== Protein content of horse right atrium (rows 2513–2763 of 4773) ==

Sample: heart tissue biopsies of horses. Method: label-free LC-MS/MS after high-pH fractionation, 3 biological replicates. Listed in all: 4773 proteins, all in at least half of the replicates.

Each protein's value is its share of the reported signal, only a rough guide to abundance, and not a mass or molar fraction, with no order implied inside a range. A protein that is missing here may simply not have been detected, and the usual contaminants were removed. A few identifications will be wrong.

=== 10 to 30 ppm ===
ABCC1 (Equus caballus ATP-binding cassette, sub-family C (CFTR/MRP), member 1 (ABCC1), mRNA.)
ABI1 (abl-interactor 1)
ACIN1 (apoptotic chromatin condensation inducer 1)
AEBP1 (AE binding protein 1)
AFG1L (lactation elevated 1)
AGO1 (argonaute RISC catalytic component 1)
ALDH1L2 (aldehyde dehydrogenase 1 family, member L2)
ALYREF (Aly/REF export factor)
AP1M1 (adaptor-related protein complex 1, mu 1 subunit)
AP3M1 (adaptor-related protein complex 3, mu 1 subunit)
ARL15 (ADP-ribosylation factor-like 15)
ASAP2 (ArfGAP with SH3 domain, ankyrin repeat and PH domain 2)
ASB14 (ankyrin repeat and SOCS box containing 14)
ATE1 (arginyltransferase 1)
ATP6V1C1 (Uncharacterized protein)
ATP6V1G1 (ATPase, H+ transporting, lysosomal 13kDa, V1 subunit G1)
ATPAF1 (ATP synthase mitochondrial F1 complex assembly factor 1)
BABAM2 (brain and reproductive organ-expressed (TNFRSF1A modulator))
BAD (BCL2-associated agonist of cell death)
BANF1 (barrier to autointegration factor 1)
BCHE (Equus caballus butyrylcholinesterase (BCHE), mRNA.)
BICD2 (bicaudal D homolog 2 (Drosophila))
BNIP1 (BCL2/adenovirus E1B 19kDa interacting protein 1)
C15orf52 (chromosome 15 open reading frame 52)
C1QC (complement component 1, q subcomponent, C chain)
C4orf52 (small integral membrane protein 20)
C5orf51 (chromosome 5 open reading frame 51)
C8B (complement component 8, beta polypeptide)
CBX3 (chromobox homolog 3)
CCDC127 (coiled-coil domain containing 127)
CCDC43 (coiled-coil domain containing 43)
CCDC90A (mitochondrial calcium uniporter regulator 1)
CCDC91 (coiled-coil domain containing 91)
CD47 (CD47 molecule)
CDC42BPB (CDC42 binding protein kinase beta (DMPK-like))
CDC5L (cell division cycle 5-like)
CDK5RAP3 (CDK5 regulatory subunit associated protein 3)
CELF2 (CUGBP, Elav-like family member 2)
CFAP36 (cilia and flagella associated protein 36)
CHMP2A (charged multivesicular body protein 2A)
CHMP7 (charged multivesicular body protein 7)
CHTOP (chromatin target of PRMT1)
CMAS (cytidine monophosphate N-acetylneuraminic acid synthetase)
COMMD5 (COMM domain containing 5)
COMMD9 (COMM domain containing 9)
COPS7B (COP9 signalosome subunit 7B)
CPD (carboxypeptidase D)
CPN2 (carboxypeptidase N, polypeptide 2)
CPPED1 (calcineurin-like phosphoesterase domain containing 1)
CRNKL1 (crooked neck pre-mRNA splicing factor 1)
CSNK2A2 (casein kinase 2, alpha prime polypeptide)
CYBRD1 (cytochrome b reductase 1)
DCUN1D1 (DCN1, defective in cullin neddylation 1, domain containing 1)
DDX42 (DEAD (Asp-Glu-Ala-Asp) box helicase 42)
DGKZ (diacylglycerol kinase, zeta)
DHRS1 (dehydrogenase/reductase (SDR family) member 1)
DKC1 (dyskeratosis congenita 1, dyskerin)
DNAJC7 (DnaJ (Hsp40) homolog, subfamily C, member 7)
DPP8 (dipeptidyl-peptidase 8)
DPP9 (dipeptidyl-peptidase 9)
DPY30 (dpy-30 homolog (C. elegans))
DRG2 (developmentally regulated GTP binding protein 2)
ECSIT (ECSIT signalling integrator)
EEFSEC (eukaryotic elongation factor, selenocysteine-tRNA-specific)
EIF2B4 (eukaryotic translation initiation factor 2B, subunit 4 delta, 67kDa)
EIF2D (eukaryotic translation initiation factor 2D)
EIF3K (eukaryotic translation initiation factor 3, subunit K)
EMC7 (ER membrane protein complex subunit 7)
ENAH (enabled homolog (Drosophila))
ENPP3 (ectonucleotide pyrophosphatase/phosphodiesterase 3)
ENSECAG00000002756 (Uncharacterized protein)
ENSECAG00000003914 (Uncharacterized protein)
ENSECAG00000007123 (Uncharacterized protein)
ENSECAG00000007419 (Uncharacterized protein)
ENSECAG00000009271 (Uncharacterized protein)
ENSECAG00000009794 (Uncharacterized protein)
ENSECAG00000012350 (Uncharacterized protein)
ENSECAG00000015993 (Uncharacterized protein)
ENSECAG00000016358 (Uncharacterized protein)
ENSECAG00000018890 (Uncharacterized protein)
ENSECAG00000019318 (Uncharacterized protein)
ENSECAG00000023388 (Uncharacterized protein)
ENSECAG00000024987 (Uncharacterized protein)
EPB41L1 (erythrocyte membrane protein band 4.1-like 1)
EPDR1 (ependymin related 1)
EPS15 (epidermal growth factor receptor pathway substrate 15)
ERAP1 (endoplasmic reticulum aminopeptidase 1)
ESAM (endothelial cell adhesion molecule)
FAF2 (Fas associated factor family member 2)
FAM45A (family with sequence similarity 45, member A)
FAM49B (family with sequence similarity 49, member B)
FAU (Equus caballus Finkel-Biskis-Reilly murine sarcoma virus (FBR-MuSV) ubiquitously expressed (FAU), mRNA.)
FBL (fibrillarin)
FDX1 (ferredoxin 1)
FDXR (ferredoxin reductase)
FGL2 (fibrinogen-like 2)
FLAD1 (flavin adenine dinucleotide synthetase 1)
FMO2 (flavin containing monooxygenase 2 (non-functional))
FRY (furry homolog (Drosophila))
GABARAPL1 (GABA(A) receptor-associated protein like 1)
GBA (glucosidase, beta, acid)
GCLC (glutamate-cysteine ligase, catalytic subunit)
GCLM (glutamate-cysteine ligase, modifier subunit)
GGA3 (golgi-associated, gamma adaptin ear containing, ARF binding protein 3)
GGCT (gamma-glutamylcyclotransferase)
GMPPA (GDP-mannose pyrophosphorylase A)
GOPC (golgi-associated PDZ and coiled-coil motif containing)
GTPBP3 (GTP binding protein 3 (mitochondrial))
GUCY1A2 (guanylate cyclase 1, soluble, alpha 2)
GUCY1A3 (guanylate cyclase 1, soluble, alpha 3)
GUCY1B3 (guanylate cyclase 1, soluble, beta 3)
H2AFV (H2A histone family, member V)
H2AFY (H2A histone family, member Y)
HCCS (holocytochrome c synthase)
HMGB3 (high mobility group box 3)
HMGCS1 (3-hydroxy-3-methylglutaryl-CoA synthase 1 (soluble))
HMGN1 (high mobility group nucleosome binding domain 1)
HMGN4 (high mobility group nucleosomal binding domain 4)
HSBP1 (heat shock factor binding protein 1)
HSPB8 (heat shock 22kDa protein 8)
HYPK (huntingtin interacting protein K)
IDO1 (indoleamine 2,3-dioxygenase 1)
IGBP1 (immunoglobulin (CD79A) binding protein 1)
ITGA5 (integrin, alpha 5 (fibronectin receptor, alpha polypeptide))
ITGB1BP2 (integrin beta 1 binding protein (melusin) 2)
ITGB2 (integrin, beta 2 (complement component 3 receptor 3 and 4 subunit))
KDELC2 (KDEL (Lys-Asp-Glu-Leu) containing 2)
KIF21A (kinesin family member 21A)
KIF3B (kinesin family member 3B)
KLC2 (kinesin light chain 2)
LAMA5 (laminin, alpha 5)
LIMS2 (LIM and senescent cell antigen-like domains 2)
LRRC40 (leucine rich repeat containing 40)
LRRC57 (leucine rich repeat containing 57)
LSM6 (LSM6 homolog, U6 small nuclear RNA associated (S. cerevisiae))
LZTFL1 (leucine zipper transcription factor-like 1)
MAIP1 (chromosome 2 open reading frame 47)
MAP2K3 (mitogen-activated protein kinase kinase 3)
MAPK9 (mitogen-activated protein kinase 9)
MAPKAPK3 (mitogen-activated protein kinase-activated protein kinase 3)
MIEF1 (mitochondrial elongation factor 1)
MINPP1 (multiple inositol-polyphosphate phosphatase 1)
MMAA (methylmalonic aciduria (cobalamin deficiency) cblA type)
MOB1A (MOB kinase activator 1A)
MRC2 (mannose receptor, C type 2)
MRPL17 (mitochondrial ribosomal protein L17)
MRPL20 (mitochondrial ribosomal protein L20)
MRPL22 (mitochondrial ribosomal protein L22)
MRPL23 (Uncharacterized protein)
MRPL24 (mitochondrial ribosomal protein L24)
MRPL40 (mitochondrial ribosomal protein L40)
MRPL47 (mitochondrial ribosomal protein L47)
MRPL48 (Mitochondrial 39S ribosomal protein L48-like protein)
MRPS10 (mitochondrial ribosomal protein S10)
MRPS24 (mitochondrial ribosomal protein S24)
MTM1 (myotubularin 1)
MVD (mevalonate (diphospho) decarboxylase)
MYL9 (myosin, light chain 9, regulatory)
NAGA (N-acetylgalactosaminidase, alpha-)
NDUFAF1 (NADH dehydrogenase (ubiquinone) complex I, assembly factor 1)
NFKB1 (nuclear factor of kappa light polypeptide gene enhancer in B-cells 1)
NPTN (neuroplastin)
NRDC (nardilysin (N-arginine dibasic convertase))
NTPCR (nucleoside-triphosphatase, cancer-related)
NUP93 (nucleoporin 93kDa)
OLFML1 (olfactomedin-like 1)
PAK1 (p21 protein (Cdc42/Rac)-activated kinase 1)
PALLD (palladin, cytoskeletal associated protein)
PCBD2 (pterin-4 alpha-carbinolamine dehydratase/dimerization cofactor of hepatocyte nuclear factor 1 alpha (TCF1) 2)
PDCD10 (programmed cell death 10)
PDK4 (pyruvate dehydrogenase kinase, isozyme 4)
PDLIM2 (PDZ and LIM domain 2 (mystique))
PDLIM3 (PDZ and LIM domain 3)
PIN4 (protein (peptidylprolyl cis/trans isomerase) NIMA-interacting, 4 (parvulin))
PISD (phosphatidylserine decarboxylase)
PLCG1 (phospholipase C, gamma 1)
PLCL1 (phospholipase C-like 1)
PLGRKT (Uncharacterized protein)
PLIN2 (perilipin 2)
PNPLA7 (patatin-like phospholipase domain containing 7)
PPAT (phosphoribosyl pyrophosphate amidotransferase)
PPFIBP1 (PTPRF interacting protein, binding protein 1 (liprin beta 1))
PPP3CB (protein phosphatase 3, catalytic subunit, beta isozyme)
PPP6R2 (protein phosphatase 6, regulatory subunit 2)
PREB (prolactin regulatory element binding)
PROS1 (protein S (alpha))
RAB22A (RAB22A, member RAS oncogene family)
RAB5A (RAB5A, member RAS oncogene family)
RAB8B (RAB8B, member RAS oncogene family)
RAP1B (Equus caballus RAP1B, member of RAS oncogene family (RAP1B), mRNA.)
RAP1GDS1 (RAP1, GTP-GDP dissociation stimulator 1)
RAP2C (Uncharacterized protein)
RASIP1 (Ras interacting protein 1)
RBBP4 (retinoblastoma binding protein 4)
RBM4 (RNA binding motif protein 4)
RCSD1 (RCSD domain containing 1)
RER1 (retention in endoplasmic reticulum sorting receptor 1)
RILP (Rab interacting lysosomal protein)
RRAGC (Uncharacterized protein)
RRM1 (ribonucleotide reductase M1)
S100A16 (S100 calcium binding protein A16)
SACM1L (SAC1 suppressor of actin mutations 1-like (yeast))
SAFB (scaffold attachment factor B)
SBK2 (SH3 domain binding kinase family, member 2)
SDHC (Uncharacterized protein)
SEC16A (SEC16 homolog A (S. cerevisiae))
SELENOO (Uncharacterized protein)
SLC25A46 (solute carrier family 25, member 46)
SMYD5 (SMYD family member 5)
SNRNP70 (Uncharacterized protein)
SNX27 (sorting nexin family member 27)
SPAG7 (sperm associated antigen 7)
SPR (sepiapterin reductase (7,8-dihydrobiopterin:NADP+ oxidoreductase))
SSPN (sarcospan)
STK10 (serine/threonine kinase 10)
STK11 (serine/threonine kinase 11)
STT3A (STT3A, subunit of the oligosaccharyltransferase complex (catalytic))
STT3B (STT3B, subunit of the oligosaccharyltransferase complex (catalytic))
SUMO1 (small ubiquitin-like modifier 1)
SVIL (supervillin)
SYAP1 (synapse associated protein 1)
SYNPO (synaptopodin)
SYPL1 (synaptophysin-like 1)
TBCE (tubulin folding cofactor E)
TCEA1 (transcription elongation factor A (SII), 1)
THUMPD1 (THUMP domain containing 1)
TIAL1 (TIA1 cytotoxic granule-associated RNA binding protein-like 1)
TMEM11 (transmembrane protein 11)
TMEM119 (transmembrane protein 119)
TMEM30A (transmembrane protein 30A)
TMEM40 (transmembrane protein 40)
TMF1 (TATA element modulatory factor 1)
TNIK (TRAF2 and NCK interacting kinase)
TNNI3K (Equus caballus TNNI3 interacting kinase (TNNI3K), mRNA.)
TNPO2 (transportin 2)
TNS2 (tensin like C1 domain containing phosphatase (tensin 2))
TNS3 (tensin 3)
TOR1AIP1 (torsin A interacting protein 1)
TRNT1 (tRNA nucleotidyl transferase, CCA-adding, 1)
UBE2D1 (ubiquitin-conjugating enzyme E2D 1)
UBE2H (ubiquitin-conjugating enzyme E2H)
UBE4A (ubiquitination factor E4A)
UBFD1 (ubiquitin family domain containing 1)
UBL5 (ubiquitin-like 5)
UROS (uroporphyrinogen III synthase)
VAT1L (vesicle amine transport 1-like)
VPS37C (vacuolar protein sorting 37 homolog C (S. cerevisiae))
YBX3 (Y box binding protein 3)
YTHDF2 (YTH domain family, member 2)
ZC2HC1A (zinc finger, C2HC-type containing 1A)
ZMPSTE24 (zinc metallopeptidase STE24)